PP_3108 Rhs-related protein, Pseudomonas putida

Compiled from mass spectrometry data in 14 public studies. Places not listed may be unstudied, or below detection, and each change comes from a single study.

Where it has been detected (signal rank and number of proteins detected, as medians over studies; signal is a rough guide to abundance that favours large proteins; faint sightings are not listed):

* cultured cells [no. 940 of 2000 (13 studies, middle half 490 to 1100)]

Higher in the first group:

* acetate vs glucose as carbon source [Pseudomonas putida KT2440 wild-type strain cultures]: 2.2x (n=3)
* glucose with acetate vs glucose alone [Pseudomonas putida KT2440 wild-type strain cultures]: 2.3x (n=3)
* evolved strain LSM1 vs parental strain JE3692, both in high sugar mixture medium [cells of engineered Pseudomonas putida KT2440 strains]: 1.7x (n=4)
* 24 h vs 8 h in deepwell plates [Pseudomonas putida KT2440 engineered strain 2595]: 2x (n=3)
* 48 h vs 8 h in deepwell plates [Pseudomonas putida KT2440 engineered strain 2595]: 2.2x (n=3)
* CRISPRi of PP_0812, PP_0815 vs control strain [Pseudomonas putida KT2440 isoprenol-producing CRISPRi strains]: 3.6x (n=3)
* CRISPRi of PP_0812, PP_4189 vs control strain [Pseudomonas putida KT2440 isoprenol-producing CRISPRi strains]: 3x (n=3)
* CRISPRi of PP_0813, PP_0814, PP_1769 vs control strain [Pseudomonas putida KT2440 isoprenol-producing CRISPRi strains]: 3.4x (n=3)
* CRISPRi of PP_0813, PP_0814 vs control strain [Pseudomonas putida KT2440 isoprenol-producing CRISPRi strains]: 2.7x (n=3)
* CRISPRi PP_0368+PP_0751+PP_0812+PP_0815 vs control strain [Pseudomonas putida KT2440 CRISPRi strains engineered for isoprenol production]: 1.7x (n=3)
* CRISPRi PP_0368+PP_0812+PP_0813+PP_0815 vs control strain [Pseudomonas putida KT2440 CRISPRi strains engineered for isoprenol production]: 2.6x (n=3)
* CRISPRi PP_0368+PP_0812+PP_0815+PP_2136 vs control strain [Pseudomonas putida KT2440 CRISPRi strains engineered for isoprenol production]: 3.1x (n=3)
* CRISPRi PP_0812+PP_0813+PP_1317 vs control strain [Pseudomonas putida KT2440 CRISPRi strains engineered for isoprenol production]: 2.7x (n=3); this study has 4 more such comparisons
* 0.2 mM NaF vs no NaF in crcB deletion [Pseudomonas putida KT2440 cells in early exponential growth]: 1.5x (n=3)
* 50 uM PQQ vs DMSO, start-phase culture [Pseudomonas putida KT2440 cells]: 1.5x (n=4)

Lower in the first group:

* gacA deletion vs parent strain [engineered Pseudomonas putida KT2440 strain 2162 cells]: 9.1x (n=4)
* L-malate added to D-alanine vs D-alanine alone [engineered Pseudomonas putida KT2440 strain grown in M9 minimal medium]: 1.5x (n=3)
* 0.5 g/L isoprenol vs glucose [Pseudomonas putida KT2440 wild-type cells carrying plasmid pTE518]: 13x (n=2)
* 1 g/L isoprenol vs glucose [Pseudomonas putida KT2440 wild-type cells carrying plasmid pTE518]: 6.8x (n=2)
* 2 g/L isoprenol vs glucose [Pseudomonas putida KT2440 wild-type cells carrying plasmid pTE518]: 15x (n=2)
* gacA E197K and fabB L77P double mutant vs parental strain, both grown in 100 mM acetate [genome-reduced Pseudomonas putida KT2440 SEM1.4 cells grown on acetate minimal medium]: 88x (n=4)